**cysS, Cysteine--tRNA ligase, Helicobacter pylori [Q9ZKW6]**

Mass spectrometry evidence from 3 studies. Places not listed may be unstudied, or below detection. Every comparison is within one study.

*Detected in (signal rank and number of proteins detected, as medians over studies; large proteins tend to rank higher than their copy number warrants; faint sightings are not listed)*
• cultured cells; no. 470 of 1100 (3 studies, 240 to 860)

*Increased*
• trypsin shaving vs no trypsin, 10 min, unfixed cells — shaving supernatant of live Helicobacter pylori strain J99 cells — 2× (n=4)
• trypsin shaving vs no trypsin, 20 min, unfixed cells — shaving supernatant of live Helicobacter pylori strain J99 cells — 1.9× (n=4)